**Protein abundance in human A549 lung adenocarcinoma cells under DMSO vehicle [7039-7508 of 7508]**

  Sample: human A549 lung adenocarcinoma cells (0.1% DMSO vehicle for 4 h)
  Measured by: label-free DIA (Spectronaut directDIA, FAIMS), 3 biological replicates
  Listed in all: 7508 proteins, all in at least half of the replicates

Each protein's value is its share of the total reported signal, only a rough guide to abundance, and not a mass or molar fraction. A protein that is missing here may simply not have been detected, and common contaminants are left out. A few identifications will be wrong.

symbol	name	share (ppm)
RGS20	Regulator of G-protein signaling 20	2.2
RANGRF	Ran guanine nucleotide release factor	2.2
TNFAIP3	Tumor necrosis factor alpha-induced protein 3	2.2
ALPK1	Alpha-protein kinase 1	2.2
HIGD1A	HIG1 domain family member 1A, mitochondrial	2.2
FBXO45	F-box/SPRY domain-containing protein 1	2.2
ABRAXAS1	BRCA1-A complex subunit Abraxas 1	2.2
CA5B	Carbonic anhydrase 5B, mitochondrial	2.1
SPTLC3	Serine palmitoyltransferase 3	2.1
IRAK2	Interleukin-1 receptor-associated kinase-like 2	2.1
ALS2	Alsin	2.1
KDM3A	Lysine-specific demethylase 3A	2.1
TNK2	Activated CDC42 kinase 1	2.1
CENPI	Centromere protein I	2.1
NOL12	Nucleolar protein 12	2.1
AREL1	Apoptosis-resistant E3 ubiquitin protein ligase 1	2.1
KDELR2	ER lumen protein-retaining receptor 2	2.1
ACVR2A	Activin receptor type-2A	2.1
SMIM12	Small integral membrane protein 12	2.1
TPGS1	Tubulin polyglutamylase complex subunit 1	2.1
SDR16C5	Epidermal retinol dehydrogenase 2	2.1
KLHL7	Kelch-like protein 7	2.1
CLN3	Battenin	2.1
CEP89	Centrosomal protein of 89 kDa	2.1
MFSD6	Major facilitator superfamily domain-containing protein 6	2.1
CYP2U1	Cytochrome P450 2U1	2.1
YAE1	Protein YAE1 homolog	2.1
TEAD4	Transcriptional enhancer factor TEF-3	2.1
ASB3	Ankyrin repeat and SOCS box protein 3	2.1
CENPE	Centromere-associated protein E	2.1
PIK3R1	Phosphatidylinositol 3-kinase regulatory subunit alpha	2.1
RPS6KC1	Ribosomal protein S6 kinase delta-1	2.1
UBE2J2	Ubiquitin-conjugating enzyme E2 J2	2.1
KBTBD4	Kelch repeat and BTB domain-containing protein 4	2.1
MTF2	Metal-response element-binding transcription factor 2	2.1
LIMK1	LIM domain kinase 1	2.1
WDTC1	WD and tetratricopeptide repeats protein 1	2.1
DPY19L4	Probable C-mannosyltransferase DPY19L4	2.1
UQCC4	Ubiquinol-cytochrome c reductase complex assembly factor 4	2.1
USP38	Ubiquitin carboxyl-terminal hydrolase 38	2.1
GID4	Glucose-induced degradation protein 4 homolog	2.1
ZFAND5	AN1-type zinc finger protein 5	2.1
FOXP1	Forkhead box protein P1	2.1
SSH2	Protein phosphatase Slingshot homolog 2	2.1
TINF2	TERF1-interacting nuclear factor 2	2.1
CAMKK1	Calcium/calmodulin-dependent protein kinase kinase 1	2.1
APOL1	Apolipoprotein L1	2.1
ATP11B	Phospholipid-transporting ATPase IF	2.1
PPP2R5B	Serine/threonine-protein phosphatase 2A 56 kDa regulatory subunit beta isoform	2.1
ZDHHC18	Palmitoyltransferase ZDHHC18	2.1
TIGD5	Tigger transposable element-derived protein 5	2
TRIB3	Tribbles homolog 3	2
CES3	Carboxylesterase 3	2
SLC19A2	Thiamine transporter 1	2
CMTR2	Cap-specific mRNA (nucleoside-2'-O-)-methyltransferase 2	2
FRMD5	FERM domain-containing protein 5	2
RFTN1	Raftlin	2
CENPK	Centromere protein K	2
TNFRSF21	Tumor necrosis factor receptor superfamily member 21	2
KICS2	KICSTOR subunit 2	2
PLEKHG4	Puratrophin-1	2
JMY	Junction-mediating and -regulatory protein	2
BMPR1A	Bone morphogenetic protein receptor type-1A	2
INVS	Inversin	2
IPPK	Inositol-pentakisphosphate 2-kinase	2
PROSER1	Proline and serine-rich protein 1	2
RFX3	Transcription factor RFX3	2
ALKBH8	tRNA (carboxymethyluridine(34)-5-O)-methyltransferase ALKBH8	2
PLEKHA2	Pleckstrin homology domain-containing family A member 2	2
MYRF	Myelin regulatory factor	2
ZNF503	Zinc finger protein 503	2
SERGEF	Secretion-regulating guanine nucleotide exchange factor	2
SLC6A14	Sodium- and chloride-dependent neutral and basic amino acid transporter B(0+)	2
SPC25	Kinetochore protein Spc25	2
MUS81	Structure-specific endonuclease subunit MUS81	2
HELZ	Probable helicase with zinc finger domain	2
ATAD5	ATPase family AAA domain-containing protein 5	2
KLF16	Krueppel-like factor 16	2
DROSHA	Ribonuclease 3	2
FBXW9	F-box/WD repeat-containing protein 9	2
POGK	Pogo transposable element with KRAB domain	2
CTDNEP1	CTD nuclear envelope phosphatase 1	2
INTS15	Integrator complex subunit 15	2
DALRD3	DALR anticodon-binding domain-containing protein 3	2
PEDS1	Plasmanylethanolamine desaturase 1	2
DGKD	Diacylglycerol kinase delta	2
RBM41	RNA-binding protein 41	2
MGAT4B	Alpha-1,3-mannosyl-glycoprotein 4-beta-N-acetylglucosaminyltransferase B	2
CFAP418	Cilia- and flagella-associated protein 418	2
PSEN2	Presenilin-2	2
RLIM	E3 ubiquitin-protein ligase RLIM	2
PLCXD1	PI-PLC X domain-containing protein 1	2
MT-ND4	NADH-ubiquinone oxidoreductase chain 4	1.9
ZCCHC7	Zinc finger CCHC domain-containing protein 7	1.9
ZBTB1	Zinc finger and BTB domain-containing protein 1	1.9
TMEM9	Proton-transporting V-type ATPase complex assembly regulator TMEM9	1.9
NPAS2	Neuronal PAS domain-containing protein 2	1.9
LIAS	Lipoyl synthase, mitochondrial	1.9
GRB14	Growth factor receptor-bound protein 14	1.9
NADK	NAD kinase	1.9
SRD5A3	Polyprenal reductase	1.9
SFMBT1	Scm-like with four MBT domains protein 1	1.9
MFSD5	Molybdate-anion transporter	1.9
RAP2A	Ras-related protein Rap-2a	1.9
DGKH	Diacylglycerol kinase eta	1.9
SERPINI1	Neuroserpin	1.9
ITGA1	Integrin alpha-1	1.9
STC1	Stanniocalcin-1	1.9
RAD54L2	Helicase ARIP4	1.9
NGLY1	Peptide-N(4)-(N-acetyl-beta-glucosaminyl)asparagine amidase	1.9
VPS54	Vacuolar protein sorting-associated protein 54	1.9
SCAPER	S phase cyclin A-associated protein in the endoplasmic reticulum	1.9
FSD1	Fibronectin type III and SPRY domain-containing protein 1	1.9
C2orf69	Mitochondrial protein C2orf69	1.9
APOE	Apolipoprotein E	1.9
SMAD5	Mothers against decapentaplegic homolog 5	1.9
SYNPO2	Synaptopodin-2	1.9
ADCY7	Adenylate cyclase type 7	1.9
FSTL1	Follistatin-related protein 1	1.9
ARV1	Protein ARV1	1.9
CHD7	Chromodomain-helicase-DNA-binding protein 7	1.9
PRKCH	Protein kinase C eta type	1.9
WDR20	WD repeat-containing protein 20	1.9
CLSPN	Claspin	1.8
CENPN	Centromere protein N	1.8
PI4KB	Phosphatidylinositol 4-kinase beta	1.8
DSTYK	Dual serine/threonine and tyrosine protein kinase	1.8
ZNF316	Zinc finger protein 316	1.8
COA1	Cytochrome c oxidase assembly factor 1 homolog	1.8
TRPT1	tRNA 2'-phosphotransferase 1	1.8
SULT1C2	Sulfotransferase 1C2	1.8
SPHK1	Sphingosine kinase 1	1.8
SPINDOC	Spindlin interactor and repressor of chromatin-binding protein	1.8
BMAL1	Basic helix-loop-helix ARNT-like protein 1	1.8
METTL25	Probable methyltransferase-like protein 25	1.8
KLHL5	Kelch-like protein 5	1.8
FEM1C	Protein fem-1 homolog C	1.8
SLC15A4	Solute carrier family 15 member 4	1.8
ZNF689	Zinc finger protein 689	1.8
TPK1	Thiamine pyrophosphokinase 1	1.8
AP5B1	AP-5 complex subunit beta-1	1.8
ICE1	Little elongation complex subunit 1	1.8
TAF1A	TATA box-binding protein-associated factor RNA polymerase I subunit A	1.8
FRK	Tyrosine-protein kinase FRK	1.8
ENC1	Ectoderm-neural cortex protein 1	1.8
UIMC1	BRCA1-A complex subunit RAP80	1.8
PDRG1	p53 and DNA damage-regulated protein 1	1.8
TRAF3	TNF receptor-associated factor 3	1.8
ZBTB7B	Zinc finger and BTB domain-containing protein 7B	1.8
CNTRL	Centriolin	1.8
IGDCC4	Immunoglobulin superfamily DCC subclass member 4	1.8
KIAA1549	UPF0606 protein KIAA1549	1.8
DNAJC14	DnaJ homolog subfamily C member 14	1.8
BEGAIN	Brain-enriched guanylate kinase-associated protein	1.7
PUS10	tRNA pseudouridine synthase Pus10	1.7
CORO1A	Coronin-1A	1.7
SH3BGRL2	SH3 domain-binding glutamic acid-rich-like protein 2	1.7
TDRD12	Putative ATP-dependent RNA helicase TDRD12	1.7
ATF7	Cyclic AMP-dependent transcription factor ATF-7	1.7
RFNG	Beta-1,3-N-acetylglucosaminyltransferase radical fringe	1.7
IFT80	Intraflagellar transport protein 80 homolog	1.7
USP42	Ubiquitin carboxyl-terminal hydrolase 42	1.7
SLC25A32	Solute carrier family 25 member 32	1.7
GZF1	GDNF-inducible zinc finger protein 1	1.7
KATNIP	Katanin-interacting protein	1.7
ZNF106	Zinc finger protein 106	1.7
CRELD1	Protein disulfide isomerase CRELD1	1.7
PABIR1	PPP2R1A-PPP2R2A-interacting phosphatase regulator 1	1.7
RNF145	RING finger protein 145	1.7
RAD54B	DNA repair and recombination protein RAD54B	1.7
TTLL5	Tubulin polyglutamylase TTLL5	1.7
SLC16A5	Monocarboxylate transporter 6	1.7
ABHD2	Monoacylglycerol lipase ABHD2	1.7
WDR53	WD repeat-containing protein 53	1.7
EPM2A	Laforin	1.7
NID2	Nidogen-2	1.7
HIF1AN	Hypoxia-inducible factor 1-alpha inhibitor	1.7
RAP1GAP2	Rap1 GTPase-activating protein 2	1.7
NUSAP1	Nucleolar and spindle-associated protein 1	1.7
ZBTB20	Zinc finger and BTB domain-containing protein 20	1.7
S1PR3	Sphingosine 1-phosphate receptor 3	1.7
MON1A	Vacuolar fusion protein MON1 homolog A	1.7
MCM10	Protein MCM10 homolog	1.6
LCMT2	tRNA wybutosine-synthesizing protein 4	1.6
SUCO	SUN domain-containing ossification factor	1.6
LRP12	Low-density lipoprotein receptor-related protein 12	1.6
PHLPP1	PH domain leucine-rich repeat-containing protein phosphatase 1	1.6
RNF130	E3 ubiquitin-protein ligase RNF130	1.6
RBMXL1	RNA binding motif protein, X-linked-like-1	1.6
HRH1	Histamine H1 receptor	1.6
SULT1A1	Sulfotransferase 1A1	1.6
GKAP1	G kinase-anchoring protein 1	1.6
NAB2	NGFI-A-binding protein 2	1.6
DPYD	Dihydropyrimidine dehydrogenase [NADP(+)]	1.6
RNF146	E3 ubiquitin-protein ligase RNF146	1.6
DYSF	Dysferlin	1.6
NKX2-5	Homeobox protein Nkx-2.5	1.6
AUTS2	Autism susceptibility gene 2 protein	1.6
PRXL2B	Prostamide/prostaglandin F synthase	1.6
PEX10	Peroxisome biogenesis factor 10	1.6
ESCO2	N-acetyltransferase ESCO2	1.6
RPAIN	RPA-interacting protein	1.6
NDOR1	NADPH-dependent diflavin oxidoreductase 1	1.6
PITPNM2	Membrane-associated phosphatidylinositol transfer protein 2	1.6
TAF1B	TATA box-binding protein-associated factor RNA polymerase I subunit B	1.6
IGFBP1	Insulin-like growth factor-binding protein 1	1.6
CRTC1	CREB-regulated transcription coactivator 1	1.6
TRIM6	Tripartite motif-containing protein 6	1.6
ZNF532	Zinc finger protein 532	1.6
DHRS11	Dehydrogenase/reductase SDR family member 11	1.5
DEPDC5	GATOR1 complex protein DEPDC5	1.5
CSPP1	Centrosome and spindle pole-associated protein 1	1.5
FAM193A	Protein FAM193A	1.5
FADS3	Fatty acid desaturase 3	1.5
UBB/UBC	Polyubiquitin-B	1.5
EFCAB7	EF-hand calcium-binding domain-containing protein 7	1.5
NBPF19/NBPF20/NBPF9/…	NBPF family member NBPF19	1.5
THSD4	Thrombospondin type-1 domain-containing protein 4	1.5
OSBPL6	Oxysterol-binding protein-related protein 6	1.5
BRSK2	Serine/threonine-protein kinase BRSK2	1.5
USP33	Ubiquitin carboxyl-terminal hydrolase 33	1.5
MANEA	Glycoprotein endo-alpha-1,2-mannosidase	1.5
CRABP2	Cellular retinoic acid-binding protein 2	1.5
BRD9	Bromodomain-containing protein 9	1.5
CIBAR1	CBY1-interacting BAR domain-containing protein 1	1.5
TRIM14	Tripartite motif-containing protein 14	1.5
CLK1	Dual specificity protein kinase CLK1	1.5
NEO1	Neogenin	1.5
LPAR1	Lysophosphatidic acid receptor 1	1.5
ZBTB21	Zinc finger and BTB domain-containing protein 21	1.5
NOTCH2	Neurogenic locus notch homolog protein 2	1.5
NPHP4	Nephrocystin-4	1.5
LMBRD2	G-protein coupled receptor-associated protein LMBRD2	1.4
MATK	Megakaryocyte-associated tyrosine-protein kinase	1.4
SGK2	Serine/threonine-protein kinase Sgk2	1.4
DNMT3B	DNA (cytosine-5)-methyltransferase 3B	1.4
BOLA3	BolA-like protein 3	1.4
SLC26A11	Sodium-independent sulfate anion transporter	1.4
FIRRM	FIGNL1-interacting regulator of recombination and mitosis	1.4
CCDC28A	Coiled-coil domain-containing protein 28A	1.4
ESPL1	Separin	1.4
PLEKHH3	Pleckstrin homology domain-containing family H member 3	1.4
PNMA8A	Paraneoplastic antigen-like protein 8A	1.4
TMEM186	Transmembrane protein 186	1.4
TYK2	Non-receptor tyrosine-protein kinase TYK2	1.4
IDNK	Probable gluconokinase	1.4
NPAT	Protein NPAT	1.4
UPF3A	Regulator of nonsense transcripts 3A	1.4
MARCKSL1	MARCKS-related protein	1.4
ALKBH7	Alpha-ketoglutarate-dependent dioxygenase alkB homolog 7, mitochondrial	1.4
LRRK2	Leucine-rich repeat serine/threonine-protein kinase 2	1.4
ESS2	Splicing factor ESS-2 homolog	1.4
PEX19	Peroxisomal biogenesis factor 19	1.4
HELB	DNA helicase B	1.4
TGIF1	Homeobox protein TGIF1	1.4
ARMCX5	Armadillo repeat-containing X-linked protein 5	1.4
CHPF	Chondroitin sulfate synthase 2	1.4
MTMR11	Myotubularin-related protein 11	1.3
STYX	Serine/threonine/tyrosine-interacting protein	1.3
POLI	DNA polymerase iota	1.3
SMURF1	E3 ubiquitin-protein ligase SMURF1	1.3
NEK1	Serine/threonine-protein kinase Nek1	1.3
HECW1	E3 ubiquitin-protein ligase HECW1	1.3
HOOK2	Protein Hook homolog 2	1.3
DPH7	Diphthine methyltransferase	1.3
CEP43	Centrosomal protein 43	1.3
DCAF12	DDB1- and CUL4-associated factor 12	1.3
FEM1A	Protein fem-1 homolog A	1.3
GPRIN1	G protein-regulated inducer of neurite outgrowth 1	1.3
MBTD1	MBT domain-containing protein 1	1.3
THSD7A	Thrombospondin type-1 domain-containing protein 7A	1.3
NOMO3/NOMO2	BOS complex subunit NOMO3	1.3
PPFIA3	Liprin-alpha-3	1.3
ITFG2	KICSTOR complex protein ITFG2	1.3
BAZ2B	Bromodomain adjacent to zinc finger domain protein 2B	1.3
KDM4C	Lysine-specific demethylase 4C	1.3
TAB3	TGF-beta-activated kinase 1 and MAP3K7-binding protein 3	1.3
PGAP6	Post-GPI attachment to proteins factor 6	1.3
PHF20	PHD finger protein 20	1.3
ATF6	Cyclic AMP-dependent transcription factor ATF-6 alpha	1.3
UNC93B1	Protein unc-93 homolog B1	1.3
HEMK2	Methyltransferase HEMK2	1.3
RUBCN	Run domain Beclin-1-interacting and cysteine-rich domain-containing protein	1.3
ARID5B	AT-rich interactive domain-containing protein 5B	1.2
BARD1	BRCA1-associated RING domain protein 1	1.2
ERICH5	Glutamate-rich protein 5	1.2
S100PBP	S100P-binding protein	1.2
MMS22L	Protein MMS22-like	1.2
MTMR4	Phosphatidylinositol-3,5-bisphosphate 3-phosphatase MTMR4	1.2
RPL26L1	Ribosomal protein uL24-like	1.2
SENP6	Sentrin-specific protease 6	1.2
BMERB1	bMERB domain-containing protein 1	1.2
KIF18A	Kinesin-like protein KIF18A	1.2
RPGRIP1L	Protein fantom	1.2
MAP1A	Microtubule-associated protein 1A	1.2
WDR17	WD repeat-containing protein 17	1.2
LRRC8E	Volume-regulated anion channel subunit LRRC8E	1.2
RND3	Rho-related GTP-binding protein RhoE	1.2
MEX3C	RNA-binding E3 ubiquitin-protein ligase MEX3C	1.2
CTH	Cystathionine gamma-lyase	1.2
SPP1	Osteopontin	1.2
ZNF276	Zinc finger protein 276	1.2
ITGB3	Integrin beta-3	1.2
SEMA4G	Semaphorin-4G	1.2
FBN1	Fibrillin-1	1.2
NSMCE1	Non-structural maintenance of chromosomes element 1 homolog	1.2
SFXN2	Sideroflexin-2	1.2
PCDH1	Protocadherin-1	1.2
TMEM208	Transmembrane protein 208	1.2
ZHX1	Zinc fingers and homeoboxes protein 1	1.2
CALHM5	Calcium homeostasis modulator protein 5	1.2
PRKCQ	Protein kinase C theta type	1.2
GON4L	GON-4-like protein	1.2
TTC14	Tetratricopeptide repeat protein 14	1.2
TCHP	Trichoplein keratin filament-binding protein	1.1
B4GALNT1	Beta-1,4 N-acetylgalactosaminyltransferase 1	1.1
ZNF277	Zinc finger protein 277	1.1
CELSR2	Cadherin EGF LAG seven-pass G-type receptor 2	1.1
OGFRL1	Opioid growth factor receptor-like protein 1	1.1
RWDD2B	RWD domain-containing protein 2B	1.1
AMDHD1	Probable imidazolonepropionase	1.1
PIGN	GPI ethanolamine phosphate transferase 1	1.1
FBXL3	F-box/LRR-repeat protein 3	1.1
RCHY1	RING finger and CHY zinc finger domain-containing protein 1	1.1
SARG	Specifically androgen-regulated gene protein	1.1
LZTS2	Leucine zipper putative tumor suppressor 2	1.1
TRANK1	TPR and ankyrin repeat-containing protein 1	1.1
LTBR	Tumor necrosis factor receptor superfamily member 3	1.1
GBP3	Guanylate-binding protein 3	1.1
CCDC14	Coiled-coil domain-containing protein 14	1.1
LCOR	Ligand-dependent corepressor	1
RMND5B	E3 ubiquitin-protein transferase RMND5B	1
DCBLD1	Discoidin, CUB and LCCL domain-containing protein 1	1
FOXP4	Forkhead box protein P4	1
GNPTAB	N-acetylglucosamine-1-phosphotransferase subunits alpha/beta	1
CLUAP1	Clusterin-associated protein 1	1
OGFOD2	2-oxoglutarate and iron-dependent oxygenase domain-containing protein 2	1
ARID4A	AT-rich interactive domain-containing protein 4A	1
PHC1	Polyhomeotic-like protein 1	1
ATP2A3	Sarcoplasmic/endoplasmic reticulum calcium ATPase 3	1
CINP	Cyclin-dependent kinase 2-interacting protein	1
CCNE1	G1/S-specific cyclin-E1	1
C2orf72	Uncharacterized protein C2orf72	1
SH3BP5L	SH3 domain-binding protein 5-like	1
MLXIP	MLX-interacting protein	0.99
ERICH1	Glutamate-rich protein 1	0.98
TBC1D30	TBC1 domain family member 30	0.98
KCTD2	BTB/POZ domain-containing protein KCTD2	0.98
RNFT1	E3 ubiquitin-protein ligase RNFT1	0.98
MED29	Mediator of RNA polymerase II transcription subunit 29	0.98
S100A9	Protein S100-A9	0.97
SIK3	Serine/threonine-protein kinase SIK3	0.97
MARVELD1	MARVEL domain-containing protein 1	0.97
TTC3	E3 ubiquitin-protein ligase TTC3	0.97
ZBTB9	Zinc finger and BTB domain-containing protein 9	0.97
ENTPD5	Nucleoside diphosphate phosphatase ENTPD5	0.96
C2CD2	C2 domain-containing protein 2	0.96
ABTB2	Ankyrin repeat and BTB/POZ domain-containing protein 2	0.95
POC1A	POC1 centriolar protein homolog A	0.95
ANKRD11	Ankyrin repeat domain-containing protein 11	0.94
MTHFR	Methylenetetrahydrofolate reductase (NADPH)	0.94
MCM9	DNA helicase MCM9	0.92
KPTN	KICSTOR complex protein kaptin	0.92
TMCO4	Transmembrane and coiled-coil domain-containing protein 4	0.91
RAC3	Ras-related C3 botulinum toxin substrate 3	0.91
NIN	Ninein	0.91
PTPRG	Receptor-type tyrosine-protein phosphatase gamma	0.9
CRBN	Protein cereblon	0.9
UNKL	Putative E3 ubiquitin-protein ligase UNKL	0.89
AXIN1	Axin-1	0.89
CNST	Consortin	0.87
MKRN1	E3 ubiquitin-protein ligase makorin-1	0.87
FANCL	E3 ubiquitin-protein ligase FANCL	0.86
ZNF22	Zinc finger protein 22	0.86
VPS37B	Vacuolar protein sorting-associated protein 37B	0.85
KCTD7	BTB/POZ domain-containing protein KCTD7	0.85
TRMO	tRNA (adenine(37)-N6)-methyltransferase	0.85
GCAT	2-amino-3-ketobutyrate coenzyme A ligase, mitochondrial	0.85
ZNF580	Zinc finger protein 580	0.84
NPRL2	GATOR1 complex protein NPRL2	0.84
KLHL36	Kelch-like protein 36	0.83
ABCA2	ATP-binding cassette sub-family A member 2	0.83
GATAD1	GATA zinc finger domain-containing protein 1	0.82
ANKH	Mineralization regulator ANKH	0.81
CEP95	Centrosomal protein of 95 kDa	0.81
GMEB1	Glucocorticoid modulatory element-binding protein 1	0.81
CRAMP1	Protein cramped-like	0.79
SESN2	Sestrin-2	0.79
PRKCE	Protein kinase C epsilon type	0.79
RNF111	E3 ubiquitin-protein ligase Arkadia	0.79
FAM76B	Protein FAM76B	0.79
TTC8	Tetratricopeptide repeat protein 8	0.79
DTX3	Probable E3 ubiquitin-protein ligase DTX3	0.78
BCORL1	BCL-6 corepressor-like protein 1	0.77
RPL37	Large ribosomal subunit protein eL37	0.77
SLIT3	Slit homolog 3 protein	0.76
AADAT	Kynurenine/alpha-aminoadipate aminotransferase, mitochondrial	0.76
ADCY9	Adenylate cyclase type 9	0.76
RFX7	DNA-binding protein RFX7	0.76
ATG12	Ubiquitin-like protein ATG12	0.76
MCTP1	Multiple C2 and transmembrane domain-containing protein 1	0.75
PSMC3IP	Homologous-pairing protein 2 homolog	0.75
TOGARAM1	TOG array regulator of axonemal microtubules protein 1	0.74
BICRA	BRD4-interacting chromatin-remodeling complex-associated protein	0.73
ZFAND3	AN1-type zinc finger protein 3	0.73
CALHM2	Calcium homeostasis modulator protein 2	0.73
FRMD3	FERM domain-containing protein 3	0.72
XPA	DNA repair protein complementing XP-A cells	0.72
USP31	Ubiquitin carboxyl-terminal hydrolase 31	0.71
CEP72	Centrosomal protein of 72 kDa	0.7
TNKS2	Poly [ADP-ribose] polymerase tankyrase-2	0.7
FAM174A	Membrane protein FAM174A	0.7
EDIL3	EGF-like repeat and discoidin I-like domain-containing protein 3	0.69
FAAH2	Fatty-acid amide hydrolase 2	0.68
AMOTL2	Angiomotin-like protein 2	0.68
GABPB1	GA-binding protein subunit beta-1	0.68
CDC25B	M-phase inducer phosphatase 2	0.68
PUS3	tRNA pseudouridine(38/39) synthase	0.67
PDZK1	Na(+)/H(+) exchange regulatory cofactor NHE-RF3	0.66
PHLDB3	Pleckstrin homology-like domain family B member 3	0.63
ASTE1	Single-strand DNA endonuclease ASTE1	0.63
FCHSD2	F-BAR and double SH3 domains protein 2	0.62
UBN1	Ubinuclein-1	0.61
COP1	E3 ubiquitin-protein ligase COP1	0.6
PAN3	PAN2-PAN3 deadenylation complex subunit PAN3	0.59
AP5S1	AP-5 complex subunit sigma-1	0.59
SIPA1L2	Signal-induced proliferation-associated 1-like protein 2	0.58
ZNF362	Zinc finger protein 362	0.58
MIDN	Midnolin	0.58
TMEM19	Transmembrane protein 19	0.58
SLF1	SMC5-SMC6 complex localization factor protein 1	0.58
RNPEPL1	Aminopeptidase RNPEPL1	0.57
NDST1	Bifunctional heparan sulfate N-deacetylase/N-sulfotransferase 1	0.56
SYNE3	Nesprin-3	0.56
SLC19A1	Reduced folate transporter	0.56
CEP164	Centrosomal protein of 164 kDa	0.55
TUBAL3	Tubulin alpha chain-like 3	0.53
ZNF146	Zinc finger protein OZF	0.53
ETS1	Protein C-ets-1	0.52
ADRA1B	Alpha-1B adrenergic receptor	0.5
SBNO2	Protein strawberry notch homolog 2	0.49
TBC1D31	TBC1 domain family member 31	0.49
PRDM2	PR domain zinc finger protein 2	0.47
SEPTIN4	Septin-4	0.45
SP140L	Nuclear body protein SP140-like protein	0.45
USP9Y	Ubiquitin carboxyl-terminal hydrolase 9Y	0.44
ENTR1	Endosome-associated-trafficking regulator 1	0.44
ZNF8	Zinc finger protein 8	0.44
HROB	Homologous recombination OB-fold protein	0.43
PDE1C	Dual specificity calcium/calmodulin-dependent 3',5'-cyclic nucleotide phosphodiesterase 1C	0.43
BBS1	BBSome complex member BBS1	0.41
RASGRF2	Ras-specific guanine nucleotide-releasing factor 2	0.41
SLC35F5	Solute carrier family 35 member F5	0.41
SLC39A7	Zinc transporter SLC39A7	0.4
LCP1	Plastin-2	0.39
ASB7	Ankyrin repeat and SOCS box protein 7	0.38
CEBPG	CCAAT/enhancer-binding protein gamma	0.38
SOX4	Transcription factor SOX-4	0.38
NTN4	Netrin-4	0.37
NUAK2	NUAK family SNF1-like kinase 2	0.34
RAB3A	Ras-related protein Rab-3A	0.33
MPND	MPN domain-containing protein	0.32
PJA1	E3 ubiquitin-protein ligase Praja-1	0.32
MANBAL	Protein MANBAL	0.3
CCNT2	Cyclin-T2	0.3
BRIP1	Fanconi anemia group J protein	0.2
GPR180	Integral membrane protein GPR180	0.11
COX17	Cytochrome c oxidase copper chaperone	0.085
JAGN1	Protein jagunal homolog 1	0.085
ERAP2	Endoplasmic reticulum aminopeptidase 2	0.08